Title: dps, DNA protection during starvation protein, Mycolicibacterium smegmatis

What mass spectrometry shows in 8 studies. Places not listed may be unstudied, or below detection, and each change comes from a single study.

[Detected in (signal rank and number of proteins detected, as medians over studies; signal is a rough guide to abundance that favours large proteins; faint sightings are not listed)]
cultured cells — no. 390 of 2800 (7 studies, 91 to 1600)

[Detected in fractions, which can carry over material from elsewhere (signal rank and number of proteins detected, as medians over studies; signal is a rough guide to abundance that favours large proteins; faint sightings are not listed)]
cultured cells, soluble fraction — no. 160 of 1600 (1 study)

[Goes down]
riboflavin supplementation vs none [Mycolicibacterium smegmatis wild-type cells grown to mid-log phase in 7H9 medium]: 1.5x (n=3)